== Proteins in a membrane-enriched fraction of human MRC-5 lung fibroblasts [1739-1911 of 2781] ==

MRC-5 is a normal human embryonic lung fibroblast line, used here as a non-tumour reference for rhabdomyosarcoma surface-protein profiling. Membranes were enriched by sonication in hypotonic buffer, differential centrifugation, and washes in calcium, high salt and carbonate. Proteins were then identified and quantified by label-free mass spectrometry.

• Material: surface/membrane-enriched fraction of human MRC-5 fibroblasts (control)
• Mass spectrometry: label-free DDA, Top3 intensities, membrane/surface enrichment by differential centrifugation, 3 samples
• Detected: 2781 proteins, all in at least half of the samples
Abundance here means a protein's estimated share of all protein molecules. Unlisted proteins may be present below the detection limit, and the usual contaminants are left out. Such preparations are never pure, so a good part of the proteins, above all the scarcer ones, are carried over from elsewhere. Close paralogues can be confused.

• GOLGA2 Golgin subfamily A member 2 — 24 ppm, seen in 2 of 3, usual location: Golgi and endoplasmic reticulum
• SNRPG/SNRPGP15 Small nuclear ribonucleoprotein G — 24 ppm, seen in 2 of 3, usual location: cytoplasm and cytosol
• BAG6 Large proline-rich protein BAG6 — 24 ppm, usual location: cytoplasm and cytosol
• FKBP10 Peptidyl-prolyl cis-trans isomerase FKBP10 — 24 ppm, usual location: endoplasmic reticulum
• PML Protein PML — 24 ppm, usual location: nucleus and nucleoplasm
• RBMX RNA-binding motif protein, X chromosome — 24 ppm, usual location: nucleus
• OCRL Inositol polyphosphate 5-phosphatase OCRL — 24 ppm, seen in 2 of 3, usual location: cytoplasmic vesicle and phagosome membrane
• SLC7A14 Solute carrier family 7 member 14 — 24 ppm, seen in 2 of 3, usual location: lysosome
• RPL39P5/RPL39 Putative ribosomal protein eL39-like 5 — 24 ppm
• PHLDA3 Pleckstrin homology-like domain family A member 3 — 24 ppm, usual location: cytoplasm and membrane
• IQGAP2 Ras GTPase-activating-like protein IQGAP2 — 24 ppm
• BANF1 Barrier-to-autointegration factor — 24 ppm, seen in 2 of 3, usual location: nucleus and chromosome
• SH3GLB1 Endophilin-B1 — 23 ppm, usual location: cytoplasm and Golgi
• LRRN4CL LRRN4 C-terminal-like protein — 23 ppm, usual location: membrane
• CSTB Cystatin-B — 23 ppm, usual location: cytoplasm and nucleus
• SVIP Small VCP/p97-interacting protein — 23 ppm, usual location: membrane and smooth endoplasmic reticulum membrane
• RFT1 Man(5)GlcNAc(2)-PP-dolichol translocation protein RFT1 — 23 ppm, usual location: endoplasmic reticulum
• SAYSD1 SAYSvFN domain-containing protein 1 — 23 ppm, seen in 2 of 3, usual location: endoplasmic reticulum and cytoplasmic vesicle membrane
• AP1M1 AP-1 complex subunit mu-1 — 23 ppm, usual location: Golgi and cytoplasmic vesicle
• SRC Proto-oncogene tyrosine-protein kinase Src — 23 ppm, usual location: cell membrane and mitochondrion
• SELENOS Selenoprotein S — 23 ppm, usual location: endoplasmic reticulum and cytoplasm
• DDX21 Nucleolar RNA helicase 2 — 23 ppm, seen in 2 of 3, usual location: nucleus and nucleolus
• MTREX Exosome RNA helicase MTR4 — 23 ppm, seen in 2 of 3, usual location: nucleus and nucleoplasm
• GRAMD2B GRAM domain-containing protein 2B — 23 ppm
• MYH7 Myosin-7 — 23 ppm, seen in 2 of 3, usual location: cytoplasm and myofibril
• KIF5B Kinesin-1 heavy chain — 23 ppm, usual location: cytoplasm and cytoskeleton
• MAN2B1 Lysosomal alpha-mannosidase — 23 ppm, seen in 2 of 3, usual location: lysosome
• NAPG Gamma-soluble NSF attachment protein — 23 ppm, seen in 2 of 3, usual location: membrane and Golgi
• CHST14 Carbohydrate sulfotransferase 14 — 23 ppm, usual location: Golgi
• ATP9B Probable phospholipid-transporting ATPase IIB — 23 ppm, usual location: Golgi
• MOB1A MOB kinase activator 1A — 23 ppm
• FRMD8 FERM domain-containing protein 8 — 23 ppm, usual location: cytoplasm and cytosol
• NEDD8 Ubiquitin-like protein NEDD8 — 23 ppm, seen in 2 of 3, usual location: nucleus
• WASF2 Actin-binding protein WASF2 — 23 ppm, usual location: cytoplasm and cytoskeleton
• MAP4 Microtubule-associated protein 4 — 23 ppm, seen in 2 of 3, usual location: cytoplasm and cytoskeleton
• KATNAL2 Katanin p60 ATPase-containing subunit A-like 2 — 23 ppm, usual location: cytoplasm and cytoskeleton
• SYT1 Synaptotagmin-1 — 23 ppm, seen in 2 of 3, usual location: cytoplasmic vesicle and secretory vesicle membrane
• DSP Desmoplakin — 23 ppm, usual location: cell junction and desmosome
• TPST2 Protein-tyrosine sulfotransferase 2 — 23 ppm, usual location: Golgi
• PRPF19 Pre-mRNA-processing factor 19 — 23 ppm, seen in 2 of 3, usual location: nucleus and nucleoplasm
• NINJ1 Ninjurin-1 — 23 ppm, seen in 2 of 3, usual location: cell membrane and synaptic cell membrane
• LRRC8E Volume-regulated anion channel subunit LRRC8E — 23 ppm, seen in 2 of 3, usual location: cell membrane and endoplasmic reticulum
• ARL3 ADP-ribosylation factor-like protein 3 — 23 ppm, usual location: Golgi and cytoplasm
• SNX1 Sorting nexin-1 — 23 ppm, usual location: endosome membrane and Golgi
• TMEM120B Transmembrane protein 120B — 22 ppm, seen in 2 of 3, usual location: nucleus
• SH3BGRL3 SH3 domain-binding glutamic acid-rich-like protein 3 — 22 ppm, usual location: cytoplasm and cytosol
• VPS26A Vacuolar protein sorting-associated protein 26A — 22 ppm, usual location: cytoplasm and endosome membrane
• EPS8 Epidermal growth factor receptor kinase substrate 8 — 22 ppm, seen in 2 of 3, usual location: cytoplasm and cell cortex
• LRSAM1 E3 ubiquitin-protein ligase LRSAM1 — 22 ppm, seen in 2 of 3, usual location: cytoplasm
• TRAPPC3 Trafficking protein particle complex subunit 3 — 22 ppm, usual location: Golgi and endoplasmic reticulum
• MARS1 Methionine--tRNA ligase, cytoplasmic — 22 ppm, usual location: cytoplasm and cytosol
• SERBP1 SERPINE1 mRNA-binding protein 1 — 22 ppm, seen in 2 of 3, usual location: cytoplasm and nucleus
• XRN1 5'-3' exoribonuclease 1 — 22 ppm, seen in 2 of 3, usual location: cytoplasm
• AAK1 AP2-associated protein kinase 1 — 22 ppm, usual location: cell membrane and membrane
• DPY19L1 Protein C-mannosyl-transferase DPY19L1 — 22 ppm, seen in 2 of 3, usual location: endoplasmic reticulum
• POLR2A DNA-directed RNA polymerase II subunit RPB1 — 22 ppm, usual location: nucleus and cytoplasm
• FKRP Ribitol 5-phosphate transferase FKRP — 22 ppm, usual location: Golgi and secreted
• SRP72 Signal recognition particle subunit SRP72 — 22 ppm, usual location: cytoplasm and endoplasmic reticulum
• HECTD1 E3 ubiquitin-protein ligase HECTD1 — 22 ppm
• DDAH2 Putative hydrolase DDAH2 — 22 ppm, usual location: cytoplasm and mitochondrion
• PEX11B Peroxisomal membrane protein 11B — 22 ppm, usual location: peroxisome
• MRPS14 Small ribosomal subunit protein uS14m — 22 ppm, usual location: mitochondrion
• PTP4A2 Protein tyrosine phosphatase type IVA 2 — 22 ppm, usual location: cell membrane and early endosome
• SEMA4C Semaphorin-4C — 22 ppm, seen in 2 of 3, usual location: postsynaptic density membrane and cytoplasmic vesicle
• MARCHF5 E3 ubiquitin-protein ligase MARCHF5 — 21 ppm, usual location: mitochondrion and endoplasmic reticulum
• PSMD2 26S proteasome non-ATPase regulatory subunit 2 — 21 ppm
• CYRIB CYFIP-related Rac1 interactor B — 21 ppm, usual location: membrane and mitochondrion
• CTDSP1 Carboxy-terminal domain RNA polymerase II polypeptide A small phosphatase 1 — 21 ppm, usual location: nucleus
• IGSF8 Immunoglobulin superfamily member 8 — 21 ppm, usual location: cell membrane
• MTX1 Metaxin-1 — 21 ppm, seen in 2 of 3, usual location: membrane and mitochondrion
• RNF170 E3 ubiquitin-protein ligase RNF170 — 21 ppm, usual location: endoplasmic reticulum
• SLC44A1 Choline transporter-like protein 1 — 21 ppm, usual location: cell membrane and mitochondrion
• PLPP1 Phospholipid phosphatase 1 — 21 ppm, seen in 2 of 3, usual location: cell membrane and apical cell membrane
• STXBP1 Syntaxin-binding protein 1 — 21 ppm, usual location: cytoplasm and cytosol
• CSNK1A1 Casein kinase I isoform alpha — 21 ppm, usual location: cytoplasm and cytoskeleton
• UNC45A Protein unc-45 homolog A — 21 ppm, seen in 2 of 3, usual location: cytoplasm and perinuclear region
• HERC4 Probable E3 ubiquitin-protein ligase HERC4 — 21 ppm, seen in 2 of 3, usual location: cytoplasm and cytosol
• UBL3 Ubiquitin-like protein 3 — 21 ppm, usual location: cell membrane
• EMC10 ER membrane protein complex subunit 10 — 21 ppm, usual location: endoplasmic reticulum and secreted
• TPR Nucleoprotein TPR — 21 ppm, seen in 2 of 3, usual location: nucleus and nuclear pore complex
• PPT1 Palmitoyl-protein thioesterase 1 — 21 ppm, seen in 2 of 3, usual location: lysosome and secreted
• STAT1 Signal transducer and activator of transcription 1-alpha/beta — 21 ppm, usual location: cytoplasm and nucleus
• DPY19L4 Probable C-mannosyltransferase DPY19L4 — 21 ppm, seen in 2 of 3, usual location: membrane
• DDAH1 N(G),N(G)-dimethylarginine dimethylaminohydrolase 1 — 21 ppm, seen in 2 of 3
• ASCC1 Activating signal cointegrator 1 complex subunit 1 — 21 ppm, seen in 2 of 3, usual location: nucleus
• PROCR Endothelial protein C receptor — 20 ppm, seen in 2 of 3, usual location: membrane
• LMBRD2 G-protein coupled receptor-associated protein LMBRD2 — 20 ppm, usual location: cell membrane
• SDC3 Syndecan-3 — 20 ppm, usual location: cell membrane
• TJP1 Tight junction protein 1 — 20 ppm, seen in 2 of 3, usual location: cell membrane and cell junction
• RAPH1 Ras-associated and pleckstrin homology domains-containing protein 1 — 20 ppm, seen in 2 of 3, usual location: cell membrane and cell projection
• PEF1 Peflin — 20 ppm, usual location: cytoplasm and endoplasmic reticulum
• MOXD1 DBH-like monooxygenase protein 1 — 20 ppm, usual location: endoplasmic reticulum
• TRAPPC5 Trafficking protein particle complex subunit 5 — 20 ppm, usual location: Golgi and endoplasmic reticulum
• NUMB Protein numb homolog — 20 ppm, seen in 2 of 3, usual location: cell membrane and endosome membrane
• GGT7 Glutathione hydrolase 7 — 20 ppm, usual location: membrane
• NDUFA7 NADH dehydrogenase [ubiquinone] 1 alpha subcomplex subunit 7 — 20 ppm, usual location: mitochondrion
• RANBP2 E3 SUMO-protein ligase RanBP2 — 20 ppm, usual location: nucleus and nuclear pore complex
• SMAD5 Mothers against decapentaplegic homolog 5 — 20 ppm, seen in 2 of 3, usual location: cytoplasm and nucleus
• RUVBL1 RuvB-like 1 — 20 ppm, seen in 2 of 3, usual location: nucleus and nucleoplasm
• DDX46 Probable ATP-dependent RNA helicase DDX46 — 20 ppm, usual location: nucleus and cajal body
• GOLGB1 Golgin subfamily B member 1 — 20 ppm, seen in 2 of 3, usual location: Golgi
• FKBP1A Peptidyl-prolyl cis-trans isomerase FKBP1A — 20 ppm, usual location: cytoplasm and cytosol
• ITGA10 Integrin alpha-10 — 20 ppm, seen in 2 of 3, usual location: membrane
• DCBLD1 Discoidin, CUB and LCCL domain-containing protein 1 — 20 ppm, usual location: membrane
• SPPL2B Signal peptide peptidase-like 2B — 20 ppm, seen in 2 of 3, usual location: cell membrane and Golgi
• VPS33A Vacuolar protein sorting-associated protein 33A — 20 ppm, usual location: cytoplasmic vesicle and late endosome membrane
• B4GAT1 Beta-1,4-glucuronyltransferase 1 — 20 ppm, usual location: Golgi
• TMEM98 Transmembrane protein 98 — 20 ppm, usual location: cell membrane and secreted
• SHKBP1 SH3KBP1-binding protein 1 — 20 ppm, seen in 2 of 3, usual location: lysosome
• GINM1 Glycoprotein integral membrane protein 1 — 20 ppm, usual location: membrane
• MAP1LC3A Microtubule-associated protein 1 light chain 3 alpha — 20 ppm, usual location: cytoplasmic vesicle and autophagosome membrane
• LAS1L Ribosomal biogenesis protein LAS1L — 20 ppm, usual location: nucleus and nucleolus
• BCS1L Mitochondrial chaperone BCS1 — 20 ppm, seen in 2 of 3, usual location: mitochondrion
• ASCC3 Activating signal cointegrator 1 complex subunit 3 — 20 ppm, usual location: nucleus and cytoplasm
• NUP93 Nuclear pore complex protein Nup93 — 20 ppm, usual location: nucleus and nuclear pore complex
• EXOSC10 Exosome complex component 10 — 20 ppm, seen in 2 of 3, usual location: cytoplasm and nucleus
• CAV3 Caveolin-3 — 20 ppm, seen in 2 of 3, usual location: Golgi and cell membrane
• ABCD4 Lysosomal cobalamin transporter ABCD4 — 20 ppm, seen in 2 of 3, usual location: endoplasmic reticulum and lysosome
• CMIP C-Maf-inducing protein — 20 ppm, seen in 2 of 3, usual location: nucleus and cytoplasm
• HFE Hereditary hemochromatosis protein — 20 ppm, seen in 2 of 3, usual location: cell membrane
• GIGYF2 GRB10-interacting GYF protein 2 — 20 ppm, seen in 2 of 3
• CLCN5 H(+)/Cl(-) exchange transporter 5 — 20 ppm, usual location: Golgi and endosome membrane
• TMX4 Thioredoxin-related transmembrane protein 4 — 19 ppm, usual location: nucleus and endoplasmic reticulum
• SDF2 Stromal cell-derived factor 2 — 19 ppm, seen in 2 of 3, usual location: secreted
• UQCRQ Cytochrome b-c1 complex subunit 8 — 19 ppm, usual location: mitochondrion
• MTSS2 Protein MTSS 2 — 19 ppm, seen in 2 of 3, usual location: cytoplasm and cell projection
• SERPINF1 Pigment epithelium-derived factor — 19 ppm, seen in 2 of 3, usual location: secreted and melanosome
• OPTN Optineurin — 19 ppm, usual location: cytoplasm and perinuclear region
• FZD7 Frizzled-7 — 19 ppm, seen in 2 of 3, usual location: cell membrane and endosome membrane
• NFXL1 NF-X1-type zinc finger protein NFXL1 — 19 ppm, seen in 2 of 3, usual location: membrane
• GK/GK3 Glycerol kinase — 19 ppm, seen in 2 of 3, usual location: mitochondrion and nucleus
• CELF2 CUGBP Elav-like family member 2 — 19 ppm, seen in 2 of 3, usual location: nucleus and cytoplasm
• EIF4H Eukaryotic translation initiation factor 4H — 19 ppm, usual location: cytoplasm and perinuclear region
• LIX1L LIX1-like protein — 19 ppm, seen in 2 of 3
• TXN Thioredoxin — 19 ppm, usual location: nucleus and cytoplasm
• NUDC Nuclear migration protein nudC — 19 ppm, usual location: cytoplasm and cytoskeleton
• RIN1 Ras and Rab interactor 1 — 19 ppm, seen in 2 of 3, usual location: cytoplasm and membrane
• RRAGA Ras-related GTP-binding protein A — 19 ppm, usual location: cytoplasm and nucleus
• NDUFA11 NADH dehydrogenase [ubiquinone] 1 alpha subcomplex subunit 11 — 19 ppm, usual location: mitochondrion
• PIGT GPI-anchor transamidase component PIGT — 19 ppm, usual location: endoplasmic reticulum
• ICMT Protein-S-isoprenylcysteine O-methyltransferase — 19 ppm, usual location: endoplasmic reticulum
• MRPL11 Large ribosomal subunit protein uL11m — 19 ppm, usual location: mitochondrion
• TRIM32 E3 ubiquitin-protein ligase TRIM32 — 19 ppm, usual location: cytoplasm and mitochondrion
• STK26 Serine/threonine-protein kinase 26 — 19 ppm, seen in 2 of 3, usual location: cytoplasm and Golgi
• ACAT2 Acetyl-CoA acetyltransferase, cytosolic — 19 ppm, seen in 2 of 3, usual location: cytoplasm and cytosol
• NUS1 Dehydrodolichyl diphosphate synthase complex subunit NUS1 — 19 ppm, seen in 2 of 3, usual location: endoplasmic reticulum
• LTN1 E3 ubiquitin-protein ligase listerin — 19 ppm, seen in 2 of 3, usual location: cytoplasm and cytosol
• UQCR10 Cytochrome b-c1 complex subunit 9 — 19 ppm, usual location: mitochondrion
• RDH10 Retinol dehydrogenase 10 — 19 ppm, seen in 2 of 3, usual location: microsome membrane and endoplasmic reticulum
• RND3 Rho-related GTP-binding protein RhoE — 19 ppm, usual location: Golgi
• CERK Ceramide kinase — 19 ppm, usual location: cytoplasm and cell membrane
• CHMP5 Charged multivesicular body protein 5 — 19 ppm, seen in 2 of 3, usual location: cytoplasm and cytosol
• PKP4 Plakophilin-4 — 19 ppm, seen in 2 of 3, usual location: cell junction and desmosome
• CCDC126 Coiled-coil domain-containing protein 126 — 19 ppm, seen in 2 of 3, usual location: secreted
• LTBR Tumor necrosis factor receptor superfamily member 3 — 19 ppm, seen in 2 of 3, usual location: membrane
• GRSF1 G-rich sequence factor 1 — 19 ppm, seen in 2 of 3, usual location: mitochondrion and cytoplasm
• ARMCX1 Armadillo repeat-containing X-linked protein 1 — 19 ppm, usual location: mitochondrion
• ARPC2 Actin-related protein 2/3 complex subunit 2 — 18 ppm, usual location: cytoplasm and cytoskeleton
• DHRS7B Dehydrogenase/reductase SDR family member 7B — 18 ppm, usual location: endoplasmic reticulum
• VAMP8 Vesicle-associated membrane protein 8 — 18 ppm, seen in 2 of 3, usual location: lysosome and early endosome membrane
• BCAP29 B-cell receptor-associated protein 29 — 18 ppm, seen in 2 of 3, usual location: endoplasmic reticulum
• TM7SF3 Transmembrane 7 superfamily member 3 — 18 ppm, usual location: cell membrane
• RAB30 Ras-related protein Rab-30 — 18 ppm, usual location: membrane and Golgi
• ABHD13 Protein ABHD13 — 18 ppm, seen in 2 of 3, usual location: membrane
• ODR4 Protein odr-4 homolog — 18 ppm, seen in 2 of 3, usual location: membrane
• ABHD17C Alpha/beta hydrolase domain-containing protein 17C — 18 ppm, usual location: recycling endosome membrane and cell projection
• TMPO Lamina-associated polypeptide 2, isoform alpha — 18 ppm, seen in 2 of 3, usual location: nucleus and chromosome
• ANP32E Acidic leucine-rich nuclear phosphoprotein 32 family member E — 18 ppm, usual location: cytoplasm and nucleus
• VPS18 Vacuolar protein sorting-associated protein 18 homolog — 18 ppm, usual location: late endosome membrane and lysosome
• HACD1 Very-long-chain (3R)-3-hydroxyacyl-CoA dehydratase 1 — 18 ppm, seen in 2 of 3, usual location: endoplasmic reticulum
• CORO1B Coronin-1B — 18 ppm, seen in 2 of 3, usual location: cytoplasm and cytoskeleton
• NOL8 Nucleolar protein 8 — 18 ppm, usual location: nucleus and nucleolus
• PRPS2 Ribose-phosphate pyrophosphokinase 2 — 18 ppm, seen in 2 of 3